Btaf1 – B-TFIID TATA-box binding protein associated factor 1, Mus musculus

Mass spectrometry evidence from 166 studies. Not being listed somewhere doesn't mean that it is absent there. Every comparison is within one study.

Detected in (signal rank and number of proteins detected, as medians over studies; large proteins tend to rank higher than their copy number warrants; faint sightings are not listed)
• MH22a cells; #540 of 6300 (1 study)
• Th17 cells; #1000 of 6000 (1 study)
• Th2 cells; #1200 of 7200 (2 studies, 740 to 1600)
• testis; #1100 of 5900 (5 studies, 51 to 4000)
• lymph node T cells; #1200 of 7000 (1 study)
• CGR8 cells; #1200 of 6000 (1 study)
• spinal cord neural stem cells; #1100 of 5400 (1 study)
• AML cells; #1200 of 5600 (1 study)
• somites; #1400 of 7500 (1 study)
• N9 microglia; #1300 of 6300 (1 study)
• ML-1 cells; #1400 of 7000 (1 study)
• mini-oocytes; #1300 of 6000 (1 study)
• NSC-34 cells; #1300 of 6300 (1 study)
• activated B cells; #1500 of 7800 (2 studies)
• blood progenitor cells; #1600 of 8300 (1 study)
• head; #1400 of 5800 (1 study)
• embryo; #1400 of 5700 (1 study)
• gastruloids; #1300 of 5000 (1 study)
• anterior presomitic mesoderm; #1600 of 7500 (1 study)
• Ba/F3 cells; #1300 of 4900 (3 studies, 1000 to 1600)
• KPK cells; #1200 of 3700 (1 study)
• posterior presomitic mesoderm; #1700 of 7400 (1 study)
• B cells; #1600 of 6000 (3 studies, 270 to 2200)
• CD8+ T cells; #1800 of 6900 (6 studies, 700 to 3000)
• LM3 cells; #1600 of 5800 (1 study)
• podocytes; #1900 of 7400 (1 study)
• preCFU-E bone marrow progenitors; #1500 of 4400 (1 study)
• iKras PDAC cells; #1600 of 5100 (1 study)
• neocortex; #1600 of 5100 (1 study)
• marginal zone B cells; #1600 of 4900 (1 study)
• splenic marginal zone B cells; #1600 of 4900 (1 study)
• LLC cells; #1700 of 5500 (1 study)
• glomeruli; #2300 of 9700 (1 study)
• kidney medullary cells; #1500 of 4200 (1 study)
• preosteoclasts; #1800 of 5600 (1 study)
• MIN6 cells; #2300 of 8300 (1 study)
• spleen B cells; #1900 of 5900 (2 studies, 1900 to 2000)
• embryonic stem cells; #1800 of 4900 (14 studies, middle half 1300 to 2100)
• cortical astrocytes; #2100 of 6500 (1 study)
• NIH-3T3 cells; #1900 of 5400 (2 studies, 1600 to 2200)
• full-grown oocytes; #1700 of 4200 (1 study)
• primary myoblasts; #2000 of 6000 (1 study)
• mIMCD-3 cells; #1800 of 4700 (1 study)
• retinal progenitor cells; #1800 of 4700 (1 study)
• B16 cells; #2100 of 5600 (1 study)
• pluripotent stem cells; #2300 of 7000 (1 study)
• intestinal epithelial cells; #2400 of 7300 (1 study)
• cytotoxic T cells; #2300 of 6600 (5 studies, 1800 to 2900)
• CD4+ T cells; #2400 of 7100 (6 studies, 1100 to 3100)
• AML12 cells; #1800 of 3900 (2 studies, 1700 to 1900)
• embryonic fibroblasts; #2400 of 6700 (8 studies, middle half 1800 to 3600)
• hepatoma cells; #2700 of 8600 (1 study)
• bone marrow; #2600 of 7600 (2 studies, 1800 to 3400)
• IMG microglial cells; #2700 of 7700 (2 studies, 2400 to 3000)
• C2C12 cells; #2400 of 6100 (2 studies, 2300 to 2600)
• preMegE bone marrow progenitors; #2000 of 4200 (1 study)
• bone marrow-derived macrophages; #2500 of 6200 (4 studies, 910 to 3600)
• pre-B cells; #1800 of 3100 (1 study)
• spleen; #2800 of 7000 (6 studies, 420 to 3400)
• spermatogonia; #2300 of 4600 (1 study)
• pancreatic cancer cells; #2900 of 7100 (1 study)
• Pfa1 cells; #2200 of 4100 (1 study)
• lineage-negative bone marrow cells; #2200 of 4000 (1 study)
• blood myeloid cells; #2700 of 6000 (1 study)
• cancer-associated fibroblasts; #2600 of 5500 (1 study)
• Hoxb8 progenitor cells; #2400 of 4800 (1 study)
• cortical neurons; #2800 of 6200 (4 studies, 2200 to 3500)
• KP-1 cells; #2200 of 3600 (1 study)
• bone marrow inflammatory monocytes; #3000 of 6700 (1 study)
• fibroblasts; #2900 of 6400 (2 studies, 2600 to 3200)
• T cells; #2600 of 5100 (2 studies, 2500 to 2800)
• thymus; #3300 of 8000 (1 study)
• naive CD8+ T cells; #2600 of 4700 (2 studies, 2300 to 2800)
• gonadal white adipocytes; #3300 of 7600 (1 study)
• colon; #3300 of 7500 (1 study)
• bone marrow monocytes; #2500 of 4100 (1 study)
• BV-2 cells; #3100 of 6000 (3 studies, 1700 to 4100)
• kidney glomerulus; #3800 of 8800 (1 study)
• splenic red pulp macrophages; #3300 of 6400 (1 study)
• mast cells; #3400 of 6600 (1 study)
• bEnd.3 cells; #3100 of 5600 (1 study)
• hematopoietic progenitor cells; #3400 of 6600 (1 study)
• pelvis; #3300 of 6100 (1 study)
• microglia; #3400 of 6300 (3 studies, 2500 to 3400)
• femur; #3400 of 6200 (1 study)
• liver; #3700 of 7000 (12 studies, middle half 3400 to 4200)
• forearm bone; #3500 of 6400 (1 study)
• primary neurons; #4300 of 9200 (1 study)
• ileum; #3500 of 6100 (1 study)
• spinal cord stem cell cultures; #3100 of 4900 (1 study)
• kidney; #4000 of 7500 (4 studies, 3900 to 4900)
• distal colon; #3600 of 6000 (1 study)
• forebrain; #4100 of 7600 (1 study)
• liver sinusoidal endothelial cells; #3800 of 6500 (1 study)
• lung; #4000 of 7000 (7 studies, 2100 to 5400)
• proximal colon; #3800 of 5900 (1 study)
• kidney tubules; #3700 of 5600 (1 study)
• intestine; #4400 of 7800 (2 studies, 4300 to 4500)
• hippocampal neurons; #4500 of 8000 (1 study)
• cultured microglia; #4300 of 7000 (1 study)
• cortex; #4200 of 6700 (1 study)
• peritoneal macrophages; #4300 of 6800 (1 study)
• brain; #4700 of 7800 (3 studies, 4100 to 4900)
• lung fibroblasts; #4600 of 7100 (1 study)
• adipose tissue; #4400 of 6500 (1 study)
• hippocampus; #4900 of 7700 (3 studies, 4400 to 5300)
• stomach; #5300 of 7700 (3 studies, 4900 to 5300)
• cerebral cortex; #5800 of 8600 (1 study)

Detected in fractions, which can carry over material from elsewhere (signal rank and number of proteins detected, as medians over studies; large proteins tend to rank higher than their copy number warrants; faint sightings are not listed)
• pachytene/diplotene/diakinesis spermatocytes, chromatin; #280 of 2000 (1 study)
• embryonic stem cells, chromatin; #770 of 3900 (4 studies, 380 to 890)
• early differentiated embryonic stem cells, chromatin; #810 of 4200 (1 study)
• epiblast stem cells, chromatin; #840 of 4000 (1 study)
• brain, pericentric heterochromatin; #810 of 2800 (1 study)
• stem cells, chromatin; #1400 of 4600 (1 study)
• C2C12 cells, cytoplasm; #2100 of 6900 (1 study)

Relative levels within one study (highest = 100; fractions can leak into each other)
• microglia 100, BV-2 cells 32, cultured microglia 27

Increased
• LPS + IL-4 stimulation vs naive, in primary B cells from mouse lymph nodes, activated in culture: 1.8-fold (n=3)
• activated vs naive, in primary B cells from mouse lymph nodes: 2-fold (n=3)
• LPS and IL-4 (24 h) vs naive, in CD19+ B cells sorted from lymph nodes of adult C57BL/6 mice: 1.6-fold (n=3)
• anti-IgM (40 h) vs naive, in B cells purified from lymph nodes of adult C57BL/6 mice: 1.9-fold (n=3)
• anti-IgM + anti-CD40 (40 h) vs naive, in B cells purified from lymph nodes of adult C57BL/6 mice: 2-fold (n=3)
• anti-IgM + anti-CD40 + IL-4 (40 h) vs naive, in B cells purified from lymph nodes of adult C57BL/6 mice: 1.8-fold (n=3)
• anti-IgM + IL-4 (40 h) vs naive, in B cells purified from lymph nodes of adult C57BL/6 mice: 1.6-fold (n=3)
• CD3/CD28 stimulation for 48 h vs not stimulated, Foxk1 knockout, in CD8+ T cells from wild-type mice: 1.6-fold (n=4)
• day 3 vs day 0 of reprogramming, wild-type, in mouse embryonic fibroblasts and early iPSC colonies during reprogramming with Yamanaka factors: 1.5-fold (n=3)
• day 3 vs day 0 of reprogramming, CYLD-deficient, in mouse embryonic fibroblasts and early iPSC colonies during reprogramming with Yamanaka factors: 1.9-fold (n=3)
• medium from Atg7 knockout adipocytes vs medium from wild type adipocytes, both on high-fat diet, in medium conditioned for 24 h by gonadal white adipose tissue adipocytes from high-fat-diet-fed mice: 1.6-fold (n=4)
• Ndufs4 knockout vs non-targeting control, in allograft tumors of mouse melanoma cells grown in C57BL/6 mice: 1.3-fold (n=4)
• 4F mini-oocytes (day 21) vs in vivo fully grown oocytes, in oocyte-like cells (mini-oocytes) induced in culture from mouse embryonic stem cells vs fully grown oocytes collected from ovaries of mice: 1.8-fold (n=3)

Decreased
• 4 weeks vs 1 week of age, in brain of C57BL/6J mice: 1.7-fold (n=9)
• day 4 neutrophils vs day 0 progenitors, control cells, in neutrophils differentiated from mouse Hoxb8 cells for 4 days vs mouse Hoxb8 cell-derived progenitors, before differentiation: 1.6-fold (n=3)
• postnatal day 15 vs day 10, in oocytes isolated from mouse ovaries: 1.8-fold (n=6)
• 4 weeks vs 1 week of age, in spleen of C57BL/6J mice: 1.7-fold (n=10)

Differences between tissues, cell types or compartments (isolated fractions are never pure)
• preCFU-E vs preMegE, both wild type, in Mus musculus: 1.8-fold higher (n=3)

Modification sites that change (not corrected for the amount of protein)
• S223 phosphorylation (E9QAE3): Ybx1 shRNA knockdown vs non-targeting shRNA, in mouse Ba/F3 pro-B cells expressing JAK2 V617F: 2.3-fold lower (n=4)
• S223 phosphorylation (E9QAE3): pilocarpine-induced status epilepticus vs mock treatment, both 4 h after, diazepam given to both, in hippocampus of adult male C57BL/6N mice: 1.5-fold lower (n=4)
• S233 phosphorylation (E9QAE3): Ybx1 shRNA knockdown vs non-targeting shRNA, in mouse Ba/F3 pro-B cells expressing JAK2 V617F: quantified only in Ybx1 knockdown (n=4)